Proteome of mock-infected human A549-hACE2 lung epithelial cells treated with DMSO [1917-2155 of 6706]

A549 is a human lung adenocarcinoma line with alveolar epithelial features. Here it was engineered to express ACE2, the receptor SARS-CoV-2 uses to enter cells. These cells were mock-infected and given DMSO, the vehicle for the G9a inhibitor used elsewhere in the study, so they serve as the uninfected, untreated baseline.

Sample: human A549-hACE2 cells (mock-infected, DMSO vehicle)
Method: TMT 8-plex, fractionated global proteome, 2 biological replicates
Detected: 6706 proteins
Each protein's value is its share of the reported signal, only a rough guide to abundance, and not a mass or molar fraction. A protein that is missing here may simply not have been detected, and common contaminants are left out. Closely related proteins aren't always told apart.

| gene name | description | amount (%) |
| --- | --- | --- |
| CEP170 | Centrosomal protein of 170 kDa | 0.014 |
| SEH1L | Nucleoporin SEH1 | 0.014 |
| ALDOC | Fructose-bisphosphate aldolase C | 0.014 |
| CASP8 | Caspase-8 | 0.014 |
| PUM1 | Pumilio homolog 1 | 0.014 |
| ZC3H7A | Zinc finger CCCH domain-containing protein 7A | 0.014 |
| TBC1D5 | TBC1 domain family member 5 | 0.014 |
| CHD1L | Chromodomain-helicase-DNA-binding protein 1-like | 0.014 |
| DENR | Density-regulated protein | 0.014 |
| ZNF326 | DBIRD complex subunit ZNF326 | 0.014 |
| DHFR | Dihydrofolate reductase | 0.014 |
| ACP1 | Low molecular weight phosphotyrosine protein phosphatase | 0.014 |
| SH3KBP1 | SH3 domain-containing kinase-binding protein 1 | 0.014 |
| TXLNG | Gamma-taxilin | 0.014 |
| LIMA1 | LIM domain and actin-binding protein 1 | 0.014 |
| OS9 | Protein OS-9 | 0.014 |
| FAR1 | Fatty acyl-CoA reductase 1 | 0.014 |
| FAM3C | Protein FAM3C | 0.014 |
| SDSL | Serine dehydratase-like | 0.014 |
| AFDN | Afadin | 0.014 |
| ADGRL2 | Adhesion G protein-coupled receptor L2 | 0.014 |
| GOPC | Golgi-associated PDZ and coiled-coil motif-containing protein | 0.014 |
| PBDC1 | Protein PBDC1 | 0.014 |
| MYL6B | Myosin light chain 6B | 0.014 |
| MT-CO2 | Cytochrome c oxidase subunit 2 | 0.014 |
| HSPA14 | Heat shock 70 kDa protein 14 | 0.014 |
| CSNK1A1 | Casein kinase I isoform alpha | 0.014 |
| NUMB | Protein numb homolog | 0.014 |
| ENSA | Alpha-endosulfine | 0.014 |
| BICC1 | Protein bicaudal C homolog 1 | 0.014 |
| GOLGA2 | Golgin subfamily A member 2 | 0.014 |
| TUBB3 | Tubulin beta-3 chain | 0.014 |
| ARPC4 | Actin-related protein 2/3 complex subunit 4 | 0.014 |
| CSTB | Cystatin-B | 0.014 |
| TARDBP | TAR DNA-binding protein 43 | 0.014 |
| CTNNBL1 | Beta-catenin-like protein 1 | 0.014 |
| PPFIBP1 | Liprin-beta-1 | 0.014 |
| TBK1 | Serine/threonine-protein kinase TBK1 | 0.014 |
| SPATS2 | Spermatogenesis-associated serine-rich protein 2 | 0.014 |
| ARHGAP18 | Rho GTPase-activating protein 18 | 0.014 |
| MRPL45 | Large ribosomal subunit protein mL45 | 0.014 |
| TACC1 | Transforming acidic coiled-coil-containing protein 1 | 0.014 |
| PDAP1 | 28 kDa heat- and acid-stable phosphoprotein | 0.014 |
| RAB21 | Ras-related protein Rab-21 | 0.014 |
| HS1BP3 | HCLS1-binding protein 3 | 0.014 |
| DRG2 | Developmentally-regulated GTP-binding protein 2 | 0.014 |
| PLCG1 | 1-phosphatidylinositol 4,5-bisphosphate phosphodiesterase gamma-1 | 0.014 |
| TAOK1 | Serine/threonine-protein kinase TAO1 | 0.014 |
| EXOC3 | Exocyst complex component 3 | 0.014 |
| PPP1R10 | Serine/threonine-protein phosphatase 1 regulatory subunit 10 | 0.014 |
| BTF3L4 | Transcription factor BTF3 homolog 4 | 0.014 |
| HDGFL2 | Hepatoma-derived growth factor-related protein 2 | 0.013 |
| BRD4 | Bromodomain-containing protein 4 | 0.013 |
| JPT1 | Jupiter microtubule associated homolog 1 | 0.013 |
| CHD1 | Chromodomain-helicase-DNA-binding protein 1 | 0.013 |
| ALDH3B1 | Aldehyde dehydrogenase family 3 member B1 | 0.013 |
| PPP6C | Serine/threonine-protein phosphatase 6 catalytic subunit | 0.013 |
| SH3BGRL | Adapter SH3BGRL | 0.013 |
| SRPRB | Signal recognition particle receptor subunit beta | 0.013 |
| SEL1L | Protein sel-1 homolog 1 | 0.013 |
| RFC2 | Replication factor C subunit 2 | 0.013 |
| H1-4 | Histone H1.4 | 0.013 |
| FECH | Ferrochelatase, mitochondrial | 0.013 |
| USP39 | Ubiquitin carboxyl-terminal hydrolase 39 | 0.013 |
| CAB39 | Calcium-binding protein 39 | 0.013 |
| PES1 | Pescadillo homolog | 0.013 |
| CCDC22 | Coiled-coil domain-containing protein 22 | 0.013 |
| INTS13 | Integrator complex subunit 13 | 0.013 |
| RBM17 | Splicing factor 45 | 0.013 |
| POGZ | Pogo transposable element with ZNF domain | 0.013 |
| GALK2 | N-acetylgalactosamine kinase | 0.013 |
| IRF2BP1 | Interferon regulatory factor 2-binding protein 1 | 0.013 |
| SF3A2 | Splicing factor 3A subunit 2 | 0.013 |
| HDAC2 | Histone deacetylase 2 | 0.013 |
| HAUS6 | HAUS augmin-like complex subunit 6 | 0.013 |
| CLASP1 | CLIP-associating protein 1 | 0.013 |
| RCOR1 | REST corepressor 1 | 0.013 |
| ABI1 | Abl interactor 1 | 0.013 |
| COG5 | Conserved oligomeric Golgi complex subunit 5 | 0.013 |
| DHCR7 | 7-dehydrocholesterol reductase | 0.013 |
| ZNF598 | RING-type E3 ubiquitin transferase | 0.013 |
| DCTN3 | Dynactin subunit 3 | 0.013 |
| FKBP1A | Peptidyl-prolyl cis-trans isomerase FKBP1A | 0.013 |
| ARAF | Serine/threonine-protein kinase A-Raf | 0.013 |
| TTC1 | Tetratricopeptide repeat protein 1 | 0.013 |
| ACOX1 | Peroxisomal acyl-coenzyme A oxidase 1 | 0.013 |
| VPS45 | Vacuolar protein sorting-associated protein 45 | 0.013 |
| CAVIN2 | Caveolae-associated protein 2 | 0.013 |
| MINPP1 | Multiple inositol polyphosphate phosphatase 1 | 0.013 |
| NDUFAB1 | Acyl carrier protein, mitochondrial | 0.013 |
| GSK3A | Glycogen synthase kinase-3 alpha | 0.013 |
| CPPED1 | Serine/threonine-protein phosphatase CPPED1 | 0.013 |
| NF1 | Neurofibromin | 0.013 |
| TMX1 | Thioredoxin-related transmembrane protein 1 | 0.013 |
| SCAF11 | Protein SCAF11 | 0.013 |
| RIC8A | Chaperone Ric-8A | 0.013 |
| ATAD2 | ATPase family AAA domain-containing protein 2 | 0.013 |
| RBM26 | RNA-binding protein 26 | 0.013 |
| SMARCE1 | SWI/SNF-related matrix-associated actin-dependent regulator of chromatin subfamily E member 1 | 0.013 |
| CSTF2T | Cleavage stimulation factor subunit 2 tau variant | 0.013 |
| VRK1 | Serine/threonine-protein kinase VRK1 | 0.013 |
| TUBGCP2 | Gamma-tubulin complex component 2 | 0.013 |
| TIAL1 | Nucleolysin TIAR | 0.013 |
| AASDHPPT | L-aminoadipate-semialdehyde dehydrogenase-phosphopantetheinyl transferase | 0.013 |
| LPCAT1 | Lysophosphatidylcholine acyltransferase 1 | 0.013 |
| SOD2 | Superoxide dismutase [Mn], mitochondrial | 0.013 |
| CD63 | CD63 antigen | 0.013 |
| KIFC3 | Kinesin-like protein KIFC3 | 0.013 |
| GNG12 | Guanine nucleotide-binding protein G(I)/G(S)/G(O) subunit gamma-12 | 0.013 |
| UBE2M | NEDD8-conjugating enzyme Ubc12 | 0.013 |
| TEX264 | Testis-expressed protein 264 | 0.013 |
| ATAD1 | Outer mitochondrial transmembrane helix translocase | 0.013 |
| GTF2E2 | Transcription initiation factor IIE subunit beta | 0.013 |
| HNRNPLL | Heterogeneous nuclear ribonucleoprotein L-like | 0.013 |
| CHMP1B | Charged multivesicular body protein 1b | 0.013 |
| DHRS3 | Short-chain dehydrogenase/reductase 3 | 0.013 |
| HEXA | Beta-hexosaminidase subunit alpha | 0.013 |
| RRAS | Ras-related protein R-Ras | 0.013 |
| PAWR | PRKC apoptosis WT1 regulator protein | 0.013 |
| EXOC2 | Exocyst complex component 2 | 0.013 |
| ETHE1 | Persulfide dioxygenase ETHE1, mitochondrial | 0.013 |
| PRC1 | Protein regulator of cytokinesis 1 | 0.013 |
| CBX8 | Chromobox protein homolog 8 | 0.013 |
| FAF1 | FAS-associated factor 1 | 0.013 |
| ILVBL | 2-hydroxyacyl-CoA lyase 2 | 0.013 |
| SEC24A | Protein transport protein Sec24A | 0.013 |
| RPL37A | Large ribosomal subunit protein eL43 | 0.013 |
| SNX12 | Sorting nexin-12 | 0.013 |
| SMAD2 | Mothers against decapentaplegic homolog 2 | 0.013 |
| LAMP2 | Lysosome-associated membrane glycoprotein 2 | 0.013 |
| SLC4A2 | Anion exchange protein 2 | 0.013 |
| LEMD2 | LEM domain-containing protein 2 | 0.013 |
| MPHOSPH10 | U3 small nucleolar ribonucleoprotein protein MPP10 | 0.013 |
| SMOC1 | SPARC-related modular calcium-binding protein 1 | 0.013 |
| F11R | Junctional adhesion molecule A | 0.013 |
| COX5A | Cytochrome c oxidase subunit 5A, mitochondrial | 0.013 |
| TRAF2 | TNF receptor-associated factor 2 | 0.013 |
| LIMD1 | LIM domain-containing protein 1 | 0.013 |
| PACS1 | Phosphofurin acidic cluster sorting protein 1 | 0.013 |
| RHOG | Rho-related GTP-binding protein RhoG | 0.013 |
| PALS2 | Protein PALS2 | 0.013 |
| TTLL12 | Tubulin--tyrosine ligase-like protein 12 | 0.013 |
| MAN2A1 | Alpha-mannosidase 2 | 0.013 |
| TFAM | Transcription factor A, mitochondrial | 0.013 |
| SPAG7 | Sperm-associated antigen 7 | 0.013 |
| PCNP | PEST proteolytic signal-containing nuclear protein | 0.013 |
| MPI | Mannose-6-phosphate isomerase | 0.013 |
| SLC4A1AP | Kanadaptin | 0.013 |
| PDIA5 | Protein disulfide-isomerase A5 | 0.013 |
| HMBS | Porphobilinogen deaminase | 0.013 |
| PPP2R5E | Serine/threonine-protein phosphatase 2A 56 kDa regulatory subunit epsilon isoform | 0.013 |
| SMAP | Small acidic protein | 0.013 |
| EML2 | Echinoderm microtubule-associated protein-like 2 | 0.013 |
| PPFIA1 | Liprin-alpha-1 | 0.013 |
| XAB2 | Pre-mRNA-splicing factor SYF1 | 0.013 |
| MRPL47 | Large ribosomal subunit protein uL29m | 0.013 |
| SMARCA2 | SWI/SNF-related matrix-associated actin-dependent regulator of chromatin subfamily A member 2 | 0.013 |
| KANK2 | KN motif and ankyrin repeat domain-containing protein 2 | 0.013 |
| KDM1A | Lysine-specific histone demethylase 1A | 0.013 |
| SPTLC2 | Serine palmitoyltransferase 2 | 0.013 |
| MRPL49 | Large ribosomal subunit protein mL49 | 0.013 |
| MCMBP | Mini-chromosome maintenance complex-binding protein | 0.013 |
| IDH3G | Isocitrate dehydrogenase [NAD] subunit gamma, mitochondrial | 0.013 |
| SUGP2 | SURP and G-patch domain-containing protein 2 | 0.013 |
| RAC1/RAC3/RAC2 | Ras-related C3 botulinum toxin substrate 1 | 0.013 |
| SEC22B | Vesicle-trafficking protein SEC22b | 0.013 |
| MTPAP | Poly(A) RNA polymerase, mitochondrial | 0.013 |
| SLC30A1 | Proton-coupled zinc antiporter SLC30A1 | 0.013 |
| CSNK2B | Casein kinase II subunit beta | 0.013 |
| WTAP | Pre-mRNA-splicing regulator WTAP | 0.013 |
| UBAP2 | Ubiquitin-associated protein 2 | 0.013 |
| VIRMA | Protein virilizer homolog | 0.013 |
| ACTR10 | Actin-related protein 10 | 0.013 |
| LSG1 | Large subunit GTPase 1 homolog | 0.013 |
| STAU2 | Double-stranded RNA-binding protein Staufen homolog 2 | 0.013 |
| AK1 | Adenylate kinase isoenzyme 1 | 0.013 |
| PPM1A | Protein phosphatase 1A | 0.013 |
| MOGS | Mannosyl-oligosaccharide glucosidase | 0.013 |
| PLOD3 | Multifunctional procollagen lysine hydroxylase and glycosyltransferase LH3 | 0.013 |
| NCSTN | Nicastrin | 0.013 |
| CHD8 | Chromodomain-helicase-DNA-binding protein 8 | 0.012 |
| PTPA | Serine/threonine-protein phosphatase 2A activator | 0.012 |
| AP3M1 | AP-3 complex subunit mu-1 | 0.012 |
| GPC1 | Glypican-1 | 0.012 |
| FAM136A | Protein FAM136A | 0.012 |
| ABCF3 | ATP-binding cassette sub-family F member 3 | 0.012 |
| GYG1 | Glycogenin-1 | 0.012 |
| JMJD6 | Bifunctional arginine demethylase and lysyl-hydroxylase JMJD6 | 0.012 |
| NUDCD2 | NudC domain-containing protein 2 | 0.012 |
| CISD1 | CDGSH iron-sulfur domain-containing protein 1 | 0.012 |
| ACAA1 | 3-ketoacyl-CoA thiolase, peroxisomal | 0.012 |
| AMIGO2 | Amphoterin-induced protein 2 | 0.012 |
| NCK1 | SH2/SH3 adapter protein NCK1 | 0.012 |
| ERLIN1 | Erlin-1 | 0.012 |
| HCCS | Holocytochrome c-type synthase | 0.012 |
| PPP1R7 | Protein phosphatase 1 regulatory subunit 7 | 0.012 |
| RHOT2 | Mitochondrial Rho GTPase 2 | 0.012 |
| AARSD1 | Alanyl-tRNA editing protein Aarsd1 | 0.012 |
| GEMIN4 | Gem-associated protein 4 | 0.012 |
| SH3BP4 | SH3 domain-binding protein 4 | 0.012 |
| MRPS7 | Small ribosomal subunit protein uS7m | 0.012 |
| ZMYM3 | Zinc finger MYM-type protein 3 | 0.012 |
| RB1 | Retinoblastoma-associated protein | 0.012 |
| TSR1 | Pre-rRNA-processing protein TSR1 homolog | 0.012 |
| CHMP5 | Charged multivesicular body protein 5 | 0.012 |
| DCBLD2 | Discoidin, CUB and LCCL domain-containing protein 2 | 0.012 |
| SFXN3 | Sideroflexin-3 | 0.012 |
| STAMBP | STAM-binding protein | 0.012 |
| ARF4 | ADP-ribosylation factor 4 | 0.012 |
| ARL1 | ADP-ribosylation factor-like protein 1 | 0.012 |
| PCID2 | PCI domain-containing protein 2 | 0.012 |
| BOD1L1 | Biorientation of chromosomes in cell division protein 1-like 1 | 0.012 |
| TOLLIP | Toll-interacting protein | 0.012 |
| SCAMP1 | Secretory carrier-associated membrane protein 1 | 0.012 |
| EDF1 | Endothelial differentiation-related factor 1 | 0.012 |
| DIS3L2 | DIS3-like exonuclease 2 | 0.012 |
| ADRM1 | Proteasomal ubiquitin receptor ADRM1 | 0.012 |
| GOLGA1 | Golgin subfamily A member 1 | 0.012 |
| LIG3 | DNA ligase 3 | 0.012 |
| PTER | N-acetyltaurine hydrolase | 0.012 |
| TECR | Very-long-chain enoyl-CoA reductase | 0.012 |
| ORC3 | Origin recognition complex subunit 3 | 0.012 |
| VPS35L | VPS35 endosomal protein-sorting factor-like | 0.012 |
| MED17 | Mediator of RNA polymerase II transcription subunit 17 | 0.012 |
| CSNK2A2 | Casein kinase II subunit alpha' | 0.012 |
| DCAF13 | DDB1- and CUL4-associated factor 13 | 0.012 |
| ARPIN | Arpin | 0.012 |
| FKBP5 | Peptidyl-prolyl cis-trans isomerase FKBP5 | 0.012 |
| RRP1 | Ribosomal RNA processing protein 1 homolog A | 0.012 |
| NAA35 | N-alpha-acetyltransferase 35, NatC auxiliary subunit | 0.012 |
| INTS1 | Integrator complex subunit 1 | 0.012 |
| ARHGEF7 | Rho guanine nucleotide exchange factor 7 | 0.012 |
| STIM1 | Stromal interaction molecule 1 | 0.012 |
| RALA | Ras-related protein Ral-A | 0.012 |
| TWF2 | Twinfilin-2 | 0.012 |
| NXF1 | Nuclear RNA export factor 1 | 0.012 |
| HARS2 | Histidine--tRNA ligase, mitochondrial | 0.012 |
| NAGK | N-acetyl-D-glucosamine kinase | 0.012 |
| MRPL44 | Large ribosomal subunit protein mL44 | 0.012 |